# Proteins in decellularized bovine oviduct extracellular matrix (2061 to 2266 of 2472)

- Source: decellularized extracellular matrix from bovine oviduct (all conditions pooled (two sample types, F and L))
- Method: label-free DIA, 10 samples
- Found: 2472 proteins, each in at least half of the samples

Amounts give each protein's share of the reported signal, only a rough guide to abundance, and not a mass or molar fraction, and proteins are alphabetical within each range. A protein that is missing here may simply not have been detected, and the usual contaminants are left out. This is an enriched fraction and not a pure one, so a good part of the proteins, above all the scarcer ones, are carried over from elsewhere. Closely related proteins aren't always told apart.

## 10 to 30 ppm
- Nitric oxide synthase-interacting protein (NOSIP) [Q3SWY5]
- [Histone H3]-lysine(4) N-methyltransferase (SETD7) [D5KB41]

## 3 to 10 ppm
- Ig heavy chain variable region (A0A6B9SBI8)
- Ig lamda chain variable region (A0A6B9SF33)
- Alanine--tRNA ligase (AARS2) [F1MKA6]
- THEM2 protein (ACOT13) [A6QQ83]
- Beta-centractin (ACTR1B) [A4IFE3]
- Adhesion G protein-coupled receptor L1 (ADGRL1) [O97831]
- Adenylosuccinate lyase (ADSL) [A3KN12]
- Afadin, adherens junction formation factor (AFDN) [A0A3Q1LN46]
- Argonaute RISC component 1 (AGO1) [A0A3Q1MEG1]
- Aldo-keto reductase family 1 member A1 (AKR1A1) [Q3ZCJ2]
- Delta-1-pyrroline-5-carboxylate dehydrogenase, mitochondrial (ALDH4A1) [A7YWE4]
- Aminopeptidase B (AP-B) [A2T1U6]
- AP complex subunit beta (AP1B1) [A0A3Q1LMB5]
- Apolipoprotein C-III (APOC3) [P19035]
- Rho guanine nucleotide exchange factor 1 (ARHGEF1) [A0A3Q1LFQ5]
- Arpin (ARPIN) [Q17QU3]
- Beta-arrestin-1 (ARRB1) [P17870]
- Aspartyl/asparaginyl beta-hydroxylase (ASPH) [Q28056]
- Autophagy related 16 like 1 (ATG16L1) [A0A3Q1LZW5]
- B-cell receptor-associated protein (BCAP31) [Q5E9F1]
- BCL2 associated transcription factor 1 (BCLAF1) [A0A3Q1LVH1]
- Baculoviral IAP repeat containing 2 (BIRC2) [A0A3Q1N402]
- Biogenesis of lysosome-related organelles complex 1 subunit 1 (BLOC1S1) [Q2NKW0]
- Biogenesis of lysosome-related organelles complex 1 subunit 5 (BLOC1S5) [F6R621]
- Breast cancer metastasis-suppressor 1-like protein (BRMS1L) [A4FV29]
- Adiponectin B (C1QC) [A0A3B0IZF8]
- Calcium/calmodulin dependent protein kinase II gamma (CAMK2G) [A0A3Q1M826]
- Caspase 7 (CASP7) [F1MD58]
- Coiled-coil domain-containing protein 102A (CCDC102A) [A0JNH6]
- Coiled-coil domain containing 141 (CCDC141) [A0A3Q1MK07]
- Dynein regulatory complex subunit 2 (CCDC65) [Q2TA16]
- Cdc42 effector protein 1 (CDC42EP1) [Q17QW1]
- Cadherin-5 (CDH5) [Q6URK6]
- Cyclin dependent kinase 11B (CDK11B) [F1N5K1]
- Chymotrypsin-like elastase family member 1 (CELA1) [Q28153]
- Centrosomal protein 128 (CEP128) [A0A3Q1M4L1]
- Centrosomal protein of 70 kDa (CEP70) [F1ME79]
- Cilia- and flagella-associated protein 45 (CFAP45) [Q32LN4]
- Cingulin like 1 (CGNL1) [G5E5V6]
- Charged multivesicular body protein 3 (CHMP3) [Q58CS7]
- UMP-CMP kinase (CMPK1) [Q2KIW9]
- CCR4-NOT transcription complex subunit 3 (CNOT3) [E1BCS1]
- COMM domain-containing protein 3 (COMMD3) [Q3SZ76]
- 2-methoxy-6-polyprenyl-1,4-benzoquinol methylase, mitochondrial (COQ5) [Q0P5A2]
- Coronin-1A (CORO1A) [Q92176]
- Carnitine O-palmitoyltransferase 2, mitochondrial (CPT2) [Q2KJB7]
- CRK proto-onco, adaptor protein (CRK) [E1BQ32]
- Beta-catenin-like protein 1 (CTNNBL1) [O62703]
- Cathepsin S (CTSS) [P25326]
- Cathepsin W (CTSW) [F1MHV4]
- Spliceosome-associated protein CWC27 homolog (CWC27) [Q17QX9]
- Dystroglycan 1 (DAG1) [O18738]
- Doublecortin domain containing 2B (DCDC2B) [G3MX78]
- 5'-(N(7)-methylguanosine 5'-triphospho)-[mRNA] hydrolase (DCP1A) [A7MAZ9]
- RNA helicase (DDX23) [A6QLB2]
- Diablo homolog, mitochondrial (DIABLO) [Q2NL36]
- Uncharacterized protein (DIAPH1) [A0A3Q1LUD9]
- Dedicator of cytokinesis 9 (DOCK9) [F1MQ43]
- Developmentally-regulated GTP-binding protein 1 (DRG1) [Q3MHP5]
- Enoyl-CoA delta isomerase 2 (ECI2) [F1MWY9]
- Enhancer of mRNA-decapping protein 4 (EDC4) [A0A3Q1M752]
- EEFSEC protein (EEFSEC) [A3KN48]
- EH domain containing 3 (EHD3) [A5D7E1]
- Translation initiation factor eIF2B subunit gamma (EIF2B3) [A5PJI7]
- Eukaryotic translation initiation factor 3 subunit A (EIF3A) [E1B7R4]
- Eukaryotic translation initiation factor 3 subunit C (EIF3C) [Q3SYW6]
- Elongator complex protein 2 (ELP2) [E1BEP7]
- Enhancer of rudimentary homolog (ERH) [Q3SZC0]
- Electron transfer flavoprotein-ubiquinone oxidoreductase, mitochondrial (ETFDH) [Q2KIG0]
- Exocyst complex component 1 (EXOC1) [A0A3Q1MBN8]
- Exocyst complex component 7 (EXOC7) [A0A3Q1MNT5]
- Coagulation factor XIII B chain (F13B) [Q2TBQ1]
- FSHD region 1 (FRG1) [Q1RMQ1]
- Diadenosine tetraphosphate synthetase (GARS1) [A5D7A2]
- Lactoylglutathione lyase (GLO1) [A4FUZ1]
- Glutamine synthetase (GLUL) [P15103]
- Cytokine-like nuclear factor N-PAC (GLYR1) [A4FUF0]
- Glucosamine-6-phosphate deaminase 2 (GNPDA2) [Q17QL1]
- Glutathione S-transferase A1 (GSTA1) [Q28035]
- Beta-glucuronidase (GUSB) [A0A3Q1LMC1]
- Heat shock protein family B (small) member 7 (HSPB7) [A0A3Q1LP42]
- HtrA serine peptidase 3 (HTRA3) [G3MYZ2]
- Alpha-L-iduronidase (IDUA) [A0A3Q1NAQ3]
- Intraflagellar transport 52 (IFT52) [Q32KR5]
- Inhibitor of nuclear factor kappa-B kinase-interacting protein (IKBIP) [A2VE53]
- Uncharacterized protein (IRF2BP1) [A0A3Q1MMU1]
- Integrin subunit alpha 9 (ITGA9) [F1MMH2]
- Inositol 1,4,5-trisphosphate-gated calcium channel ITPR1 (ITPR1) [Q9TU34]
- Intersectin 1 (ITSN1) [A0A3Q1LQU1]
- Kinesin-like protein (KIF3A) [E1BKE3]
- Importin subunit alpha (KPNA4) [A0A3S5ZPE0]
- Laminin subunit alpha 1 (LAMA1) [A0A3Q1LUC5]
- Ragulator complex protein LAMTOR3 (LAMTOR3) [Q17QQ1]
- 3-beta-hydroxysterol Delta (14)-reductase (LBR) [A6QQV8]
- LEM domain nuclear envelope protein 2 (LEMD2) [E1B828]
- Mitochondrial proton/calcium exchanger protein (LETM1) [Q0VCA3]
- Beta-1,3-N-acetylglucosaminyltransferase lunatic fringe (LFNG) [Q2KJ92]
- Protein lin-7 homolog C (LIN7C) [Q0P5F3]
- Lipoprotein lipase (LIPG) [A0A3Q1LR40]
- Lethal(2) giant larvae protein homolog 1 (LLGL1) [Q8MKF0]
- LMAN2 protein (LMAN2) [A6QP36]
- Lon protease homolog, mitochondrial (LONP1) [Q59HJ6]
- Leupaxin (LPXN) [A0A3Q1M750]
- Leucine-rich repeat-containing protein 59 (LRRC59) [Q5E9X4]
- Lactotransferrin (LTF) [P24627]
- MAP2K1 protein (MAP2K1) [Q0VD16]
- Mitogen-activated protein kinase kinase kinase kinase 4 (MAP4K4) [F1MI60]
- Methyl-CpG binding domain protein 1 (MBD1) [A0A3Q1LIQ1]
- DNA replication licensing factor MCM4 (MCM4) [A0A3Q1LG16]
- Methyltransferase-like 26 (METTL26) [Q32KX8]
- Target of rapamycin complex subunit LST8 (MLST8) [Q17QU5]
- Methionine-R-sulfoxide reductase B1 (MSRB1) [Q3MHL9]
- Metastasis associated 1 (MTA1) [A0A3Q1MK17]
- Mitochondrial carrier homolog 2 (MTCH2) [Q9N285]
- Unconventional myosin-Id (MYO1D) [Q17R14]
- Nicotinamide phosphoribosyltransferase (NAMPT) [A0A3Q1M241]
- Nicotinate phosphoribosyltransferase (NAPRT) [A5PK51]
- NudE neurodevelopment protein 1 (NDE1) [A0A3Q1M8F1]
- NADH dehydrogenase [ubiquinone] 1 beta subcomplex subunit 9 (NDUFB9) [Q02369]
- NADH dehydrogenase [ubiquinone] flavoprotein 1, mitochondrial (NDUFV1) [P25708]
- Nuclear factor 1 B-type (NFIB) [Q0VCL6]
- NFKB2 protein (NFKB2) [A7MBB7]
- NPL4 homolog, ubiquitin recognition factor (NPLOC4) [F1N7U2]
- Nuclear respiratory factor 1 (NRF1) [A0A3Q1LRP7]
- NOL1/NOP2/Sun domain family member 2 (NSUN2) [F1MK61]
- U8 snoRNA-decapping enzyme (NUDT16) [A1A4Q9]
- Nucleoporin 133 (NUP133) [F1MM55]
- NUP43 protein (NUP43) [A3KMW1]
- Obscurin like cytoskeletal adaptor 1 (OBSL1) [A0A3Q1M6J4]
- O-GlcNAcase (OGA) [A0A3Q1LX66]
- O-GlcNAc transferase subunit p110 (OGT) [A0A3Q1LZC7]
- 3'-phosphoadenosine 5'-phosphosulfate synthase 2 (PAPSS2) [F1N085]
- Propionyl-CoA carboxylase beta chain, mitochondrial (PCCB) [Q2TBR0]
- Prenylcysteine oxidase 1 (PCYOX1) [F1N2K1]
- Platelet-derived growth factor receptor beta (PDGFRB) [A0A3Q1N3Z8]
- Protein-serine/threonine kinase (PDK3) [A0A3Q1MR25]
- PHD finger protein 5A (PHF5A) [A4FV59]
- Phytanoyl-CoA dioxygenase, peroxisomal (PHYH) [O18778]
- Phosphatidylinositol 5-phosphate 4-kinase type-2 gamma (PIP4K2C) [Q0P5F7]
- Phospholipase B-like 1 (PLBD1) [Q9GL30]
- 1-phosphatidylinositol 4,5-bisphosphate phosphodiesterase beta-4 (PLCB4) [Q07722]
- 1-phosphatidylinositol 4,5-bisphosphate phosphodiesterase gamma-1 (PLCG1) [P08487]
- 5'-3' exonuclease PLD3 (PLD3) [Q2KJJ8]
- Mitochondrial-processing peptidase subunit beta (PMPCB) [Q3SZ71]
- Pyridoxine-5'-phosphate oxidase (PNPO) [Q5E9K3]
- RNA polymerase I subunit G (POLR1G) [F6QVL1]
- Peptidyl-prolyl cis-trans isomerase (PPIL4) [F1N6W2]
- Protein phosphatase 1B (PPM1B) [O62830]
- Protein phosphatase, Mg2+/Mn2+ dependent 1H (PPM1H) [F1MFZ6]
- Phosphoribosyl pyrophosphate synthase-associated protein 1 (PRPSAP1) [Q08DW2]
- Proteasome subunit beta type-8 (PSMB8) [Q3T112]
- 26S proteasome non-ATPase regulatory subunit 1 (PSMD1) [A7MBA2]
- 26S proteasome non-ATPase regulatory subunit 11 (PSMD11) [Q2KI42]
- Proteasome assembly chaperone 2 (PSMG2) [Q2NL24]
- Protein-tyrosine-phosphatase (PTPN6) [A0A3Q1M739]
- Peroxidase (PXDN) [A0A3Q1LMN6]
- Ras-related protein Rab-28 (RAB28) [Q3SWY9]
- RAB31, member RAS onco family (RAB31) [Q08DC2]
- Reticulocalbin 2 (RCN2) [Q0VCQ9]
- Reversion inducing cysteine rich protein with kazal motifs (RECK) [E1BCI6]
- Resistin (RETN) [Q762I5]
- Refilin B (RFLNB) [F1MEL7]
- Ribonuclease T2 (RNASET2) [F6QIT9]
- mRNA cap guanine-N7 methyltransferase (RNMT) [A6H761]
- Large ribosomal subunit protein eL27 (RPL27) [P61356]
- Small ribosomal subunit protein uS19 (RPS15) [Q56K10]
- RAS related 2 (RRAS2) [A5PKL2]
- Spliceosome associated factor 1, recruiter of U4/U6.U5 tri-snRNP (SART1) [F1MZ21]
- Sec1 family domain containing 1 (SCFD1) [E1BG76]
- Syntenin (SDCBP) [A5D9B6]
- 45 kDa calcium-binding protein (SDF4) [Q3ZBZ1]
- SERPINA10 protein (SERPINA10) [A5PJ69]
- Serpin B5 (SERPINB5) [A0A3Q1MA07]
- N-sulfoglucosamine sulfohydrolase (SGSH) [E1BFX4]
- Sharpin (SHARPIN) [E1BDF2]
- SWI/SNF related, matrix associated, actin dependent regulator of chromatin, subfamily a, member 5 (SMARCA5) [A0A3Q1M384]
- U5 small nuclear ribonucleoprotein 40 kDa protein (SNRNP40) [Q2HJH6]
- U1 small nuclear ribonucleoprotein C (SNRPC) [Q32PA0]
- Sorting nexin-27 (SNX27) [A5PKA5]
- Spindle and centriole-associated protein 1 (SPICE1) [Q2T9X8]
- Serine and arginine rich splicing factor 11 (SRSF11) [Q148M1]
- Lupus La protein homolog (SSB) [P10881]
- Slingshot protein phosphatase 3 (SSH3) [F1MI92]
- STAM binding protein (STAMBP) [Q17QR2]
- Signal transducer and activator of transcription 3 (STAT3) [P61635]
- Stromal interaction molecule 1 (STIM1) [Q58CP9]
- Stress-induced-phosphoprotein 1 (STIP1) [Q3ZBZ8]
- Transcription elongation factor spt6 (SUPT6H) [A0A3Q1LVF3]
- Tubulin-specific chaperone C (TBCC) [Q3SZE9]
- Telomeric repeat-binding factor 2-interacting protein 1 (TERF2IP) [Q0VCT3]
- Transcription factor A, mitochondrial (TFAM) [Q0II87]
- Transforming growth factor beta-2 proprotein (TGFB2) [P21214]
- TRIM (TRIM5) [Q27U16]
- TSC22 domain family member 4 (TSC22D4) [E1BFH5]
- Thioredoxin reductase 1, cytoplasmic (TXNRD1) [O62768]
- Uveal autoantigen with coiled-coil domains and ankyrin repeats protein (UACA) [Q8HYY4]
- Ubiquitin associated protein 2-like (UBAP2L) [A1L505]
- Upstream binding transcription factor (UBTF) [F1MCZ7]
- Uridine-cytidine kinase 1 (UCK1) [Q0P5A4]
- WD repeat-containing protein 55 (WDR55) [Q58DT8]
- Exportin 1 (XPO1) [E1BE98]
- X-ray repair cross complementing 4 (XRCC4) [A0A3Q1M1Z3]
- Zinc finger protein 428 (ZNF428) [E1BJ55]
- Zinc finger protein 512 (ZNF512) [A4FV61]